Saccharomyces cerevisiae DPB4 – DNA polymerase epsilon subunit D

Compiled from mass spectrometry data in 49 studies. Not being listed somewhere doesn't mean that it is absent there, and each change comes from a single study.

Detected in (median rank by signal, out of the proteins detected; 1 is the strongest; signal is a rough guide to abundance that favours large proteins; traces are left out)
• colonies | rank 1200 of 2500 (1 study)
• cultured cells | rank 1800 of 3700 (43 studies, middle half 1400 to 2100)
• meiotic cells | rank 1600 of 2600 (1 study)

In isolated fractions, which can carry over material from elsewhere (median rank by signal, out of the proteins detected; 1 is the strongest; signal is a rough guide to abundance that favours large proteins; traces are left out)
• cultured cells, nucleus | rank 520 of 3300 (1 study)
• cultured cells, 24,000 g pellet | rank 930 of 3400 (1 study)
• cultured cells, 12,000 g pellet | rank 1000 of 3600 (1 study)
• cultured cells, chromatin | rank 1400 of 4600 (1 study)

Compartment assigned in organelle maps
• cytosol (UniProt gives nucleus) | yeast cells
• nucleus | yeast cells

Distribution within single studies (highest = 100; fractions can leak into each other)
• fractions of cultured cells: 12,000 g pellet 100, 24,000 g pellet 96, 6,000 g pellet 92, 3,000 g pellet 85, down to cytosol 46

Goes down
• chromatin fraction of alpha-factor G1-arrested Saccharomyces cerevisiae cells; Zeocin vs untreated, in wild-type cells: 1.8x (n=3)

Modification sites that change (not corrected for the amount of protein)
• S183 phosphorylation (Q04603): W303 Saccharomyces cerevisiae cells synchronized in G1 with alpha factor and released; nocodazole mitotic arrest (90 min) vs early S-phase (30 min) after release from G1: 1.5x higher (n=3)